Title: Bacteroides thetaiotaomicron BT_4553, NAD-dependent epimerase/dehydratase

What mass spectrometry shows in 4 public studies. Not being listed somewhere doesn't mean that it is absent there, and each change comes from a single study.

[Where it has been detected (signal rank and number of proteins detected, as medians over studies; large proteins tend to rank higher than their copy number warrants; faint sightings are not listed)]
cultured cells (Bacteroides thetaiotaomicron with Agathobacter rectalis): rank 360 of 2000 (1 study)
cultured cells: rank 670 of 1900 (4 studies, 440 to 840)

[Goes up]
egg-white protein vs glucose as sole carbon source [Bacteroides thetaiotaomicron VPI-5482 cultures in minimal medium]: 2.3-fold (n=3)
soy protein vs glucose as sole carbon source [Bacteroides thetaiotaomicron VPI-5482 cultures in minimal medium]: 2.1-fold (n=3)
BT1221 (G6PDH) deletion vs wild type [whole cells of Bacteroides thetaiotaomicron VPI-5482]: 5.2-fold (n=6)
rokA (glucokinase) deletion vs wild type [whole cells of Bacteroides thetaiotaomicron VPI-5482]: 5.7-fold (n=5)
rokA deletion in ppGpp0 background vs ppGpp0 alone [whole cells of Bacteroides thetaiotaomicron VPI-5482]: 2.7-fold (n=6)

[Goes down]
ppGpp0 in rokA deletion vs rokA deletion alone [whole cells of Bacteroides thetaiotaomicron VPI-5482]: 2-fold (n=5)